Caenorhabditis elegans T28D9.4, Uncharacterized protein T28D9.4

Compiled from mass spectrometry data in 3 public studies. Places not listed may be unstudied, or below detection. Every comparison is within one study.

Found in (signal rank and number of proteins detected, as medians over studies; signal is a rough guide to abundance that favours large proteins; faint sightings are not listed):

* adult worm: rank 1100 of 1900 (1 study)
* whole animal: rank 4100 of 6000 (1 study)

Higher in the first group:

* single whole adult Caenorhabditis elegans worms; adult day 10 vs adult day 1: quantified only in Day 10 (n=10)
* single whole adult Caenorhabditis elegans worms; adult day 10 vs adult day 5: quantified only in Day 10 (n=10)
* whole 4-day-old adult Caenorhabditis elegans EG1285 unc-47p::GFP GABAergic reporter worms; 200 µg/mL silica nanoparticles vs water mock control: 1.7x (n=6)